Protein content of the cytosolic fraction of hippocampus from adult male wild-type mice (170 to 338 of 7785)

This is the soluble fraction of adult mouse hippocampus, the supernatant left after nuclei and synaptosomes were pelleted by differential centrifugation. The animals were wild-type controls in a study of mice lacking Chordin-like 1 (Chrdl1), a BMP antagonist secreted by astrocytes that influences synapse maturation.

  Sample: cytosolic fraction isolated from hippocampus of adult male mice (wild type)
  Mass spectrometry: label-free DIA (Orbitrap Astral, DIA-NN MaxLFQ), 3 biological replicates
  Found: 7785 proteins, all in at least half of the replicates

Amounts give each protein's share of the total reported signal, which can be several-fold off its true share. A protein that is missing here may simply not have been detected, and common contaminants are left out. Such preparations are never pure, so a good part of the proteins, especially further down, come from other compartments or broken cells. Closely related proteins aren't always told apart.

Rank	Gene	Abundance (ppm)	Annotated in
170	Pdxk	720	cytoplasm and cytosol
171	Mif	720	secreted and cytoplasm
172	Map2k1	720	cytoplasm and cytoskeleton
173	Dbn1	710	cytoplasm and cell projection
174	Atp6v1h	710	cytoplasmic vesicle and clathrin-coated vesicle membrane
175	Ide	700	cytoplasm and cytosol
176	Napg	690	membrane and Golgi
177	Hint1	690	cytoplasm and nucleus
178	Rab10	680	cytoplasmic vesicle membrane and Golgi
179	Nme1nme2	680	
180	Hsph1	670	cytoplasm and nucleus
181	Arpc2	670	cytoplasm and cytoskeleton
182	Hectd4	670	
183	Ddah1	660	
184	Ap2a1	660	cell membrane and membrane
185	Add1	660	cytoplasm and cytoskeleton
186	Ppm1e	650	nucleus and cytoplasm
187	Ckap5	650	cytoplasm and cytoskeleton
188	Prkcb	650	cytoplasm and nucleus
189	Stx1b	650	membrane
190	Sptbn1	640	cytoplasm and cytoskeleton
191	Ppp2ca	640	cytoplasm and nucleus
192	Vsnl1	640	
193	Sv2a	640	presynapse and cytoplasmic vesicle
194	Tppp	620	Golgi and cytoplasm
195	Rac3	620	cytoplasm and endomembrane system
196	Eef2	620	cytoplasm and nucleus
197	Cnrip1	620	
198	Ppp3r1	620	cytoplasm and cytosol
199	Actn4	620	nucleus and cytoplasm
200	Phyhipl	610	
201	Glo1	610	
202	Txn	610	nucleus and cytoplasm
203	Stip1	600	cytoplasm and nucleus
204	Sncb	600	cytoplasm
205	Cotl1	600	cytoplasm and cytoskeleton
206	Cyrib	590	membrane and mitochondrion
207	Hspa12a	590	cytoplasm and nucleus
208	Hnrnpk	580	cytoplasm and nucleus
209	Arpc1a	580	cytoplasm and cytoskeleton
210	Atp6v0a1	570	cytoplasmic vesicle and clathrin-coated vesicle membrane
211	Idh3a	570	mitochondrion
212	Dpysl3	560	cytoplasm and cell projection
213	Fth1	560	cytoplasm and cytoplasmic vesicle
214	Gfap	560	cytoplasm
215	Gmfb	560	
216	Rac1	560	cell membrane and melanosome
217	Rab5c	550	cell membrane and early endosome membrane
218	Atp6v1c1	550	cytoplasmic vesicle and secretory vesicle
219	Coro1a	550	cytoplasm and cytoskeleton
220	Snap25	550	cytoplasm and perinuclear region
221	Anp32a	550	nucleus and cytoplasm
222	Amph	540	cytoplasmic vesicle and secretory vesicle
223	Abat	540	mitochondrion
224	Ola1	530	cytoplasm and nucleus
225	Slc17a7	530	cytoplasmic vesicle and secretory vesicle
226	Arpc3	520	cytoplasm and cytoskeleton
227	Cand1	510	cytoplasm and nucleus
228	Pura	510	nucleus
229	Ap2s1	510	cell membrane and membrane
230	Pitpna	510	cytoplasm and nucleus
231	Hspd1	510	mitochondrion
232	Dnm1l	500	cytoplasm and cytosol
233	Ptprz1	500	cell membrane and secreted
234	Cap2	500	cell membrane
235	Fabp3	500	cytoplasm
236	Rab6a	500	Golgi and cytoplasmic vesicle
237	Atp1a1	490	cell membrane and basolateral cell membrane
238	Usp5	490	cytoplasm and stress granule
239	Rpl15	490	cytoplasm
240	Map1b	480	cytoplasm and cytoskeleton
241	Hk1	480	mitochondrion and cytoplasm
242	Ap1b1	480	cytoplasmic vesicle and clathrin-coated vesicle membrane
243	Pdxp	480	cytoplasm and cytosol
244	Mapre2	480	cytoplasm and cytoskeleton
245	Sptbn2	480	
246	Bcan	470	secreted and extracellular space
247	Ahsa1	470	cytoplasm and cytosol
248	Rps10	470	cytoplasm and nucleus
249	Actr1a	470	cytoplasm and cytoskeleton
250	Eef1g	470	
251	Dynll1	470	cytoplasm and cytoskeleton
252	Slc25a4	470	mitochondrion and membrane
253	Rab3d	470	cell membrane
254	Tagln3	460	
255	Cs	460	mitochondrion
256	Calm1/Calm2/Calm3	460	cytoplasm and cytoskeleton
257	Taldo1	460	nucleus and cytoplasm
258	Capzb	460	cytoplasm and cytoskeleton
259	Hmgb1	460	nucleus and cytoplasm
260	Hpcal4	460	
261	Rps7	460	cytoplasm and cytoskeleton
262	Cntn1	460	cell membrane
263	Usp14	450	cytoplasm and cell membrane
264	Scamp1	450	Golgi and recycling endosome membrane
265	Cadps	450	synapse and cytoplasmic vesicle
266	Rpl13	450	cytoplasm
267	Atp6v0d1	450	membrane and lysosome
268	Scamp5	440	cell membrane and Golgi
269	Dynll2	440	cytoplasm and cytoskeleton
270	Mapre3	440	cytoplasm and cytoskeleton
271	Ptk2b	440	cytoplasm and perinuclear region
272	Nckap1	440	cell membrane and cell projection
273	Cbr3	440	cytoplasm
274	Sod2	430	mitochondrion
275	Gltp	430	cytoplasm
276	Rpsa	430	cell membrane and cytoplasm
277	Add2	430	cytoplasm and cytoskeleton
278	Ppp3cb	420	cytoplasm
279	Ncam1	420	cell membrane
280	Eloc	420	nucleus
281	Psma6	420	cytoplasm and nucleus
282	Rpl4	420	cytoplasm
283	Psma1	420	cytoplasm and nucleus
284	Rps16	420	cytoplasm and nucleus
285	Apoe	420	secreted and extracellular space
286	Rab11b	420	recycling endosome membrane and cytoplasmic vesicle
287	Commd7	410	cytoplasmic vesicle
288	Rab14	410	recycling endosome and early endosome membrane
289	Cbr1	410	cytoplasm
290	Psma2	410	cytoplasm and nucleus
291	Npepps	410	cytoplasm and cytosol
292	Akr1b1	410	cytoplasm
293	Rtn4	410	endoplasmic reticulum and cell membrane
294	Psma5	410	cytoplasm and nucleus
295	Prkaca	400	cytoplasm and cell membrane
296	Ube2d2	400	
297	Ube2l3	400	nucleus and cytoplasm
298	Map6	400	cytoplasm and cytoskeleton
299	Phgdh	400	
300	Actr1b	400	cytoplasm and cytoskeleton
301	Eif4g1	390	cytoplasm and nucleus
302	Psmb5	390	cytoplasm and nucleus
303	Fabp5	390	cytoplasm and nucleus
304	Rps13	390	cytoplasm and nucleus
305	Rpl13a	390	cytoplasm
306	Gpd1	390	cytoplasm
307	Hprt1	390	cytoplasm
308	Cops2	390	cytoplasm and nucleus
309	Atp6v1d	390	membrane and cytoplasmic vesicle
310	Sh3bgrl3	390	cytoplasm and cytosol
311	Rab1a	380	Golgi and endoplasmic reticulum
312	Pea15	380	cytoplasm
313	Sv2b	380	cytoplasmic vesicle and secretory vesicle
314	Impa1	380	cytoplasm
315	Prps2	380	
316	Dpysl5	380	cytoplasm
317	Rpl14	370	cytoplasm
318	Srp54	370	nucleus and cytoplasm
319	Cse1l	370	cytoplasm and nucleus
320	Ppid	370	cytoplasm and nucleus
321	Arpc5	370	cytoplasm and cytoskeleton
322	Fbxo42	370	
323	Ppp2r2a	370	
324	Aldh7a1	360	cytoplasm and cytosol
325	Rab2a	360	endoplasmic reticulum and melanosome
326	Lsamp	360	cell membrane
327	Mocs3	360	cytoplasm and cytosol
328	Rpl7a	360	cytoplasm
329	Anxa5	360	
330	Dpp9	360	cytoplasm and cytosol
331	Nudt3	360	cytoplasm and nucleus
332	Atp1a2	360	membrane and cell membrane
333	Dpysl4	360	cytoplasm
334	Atp6v1g2	360	melanosome and cytoplasmic vesicle
335	Gpm6b	350	membrane and cell membrane
336	Gpd1l	350	cytoplasm
337	Rps20	350	cytoplasm
338	Psmb2	350	cytoplasm and nucleus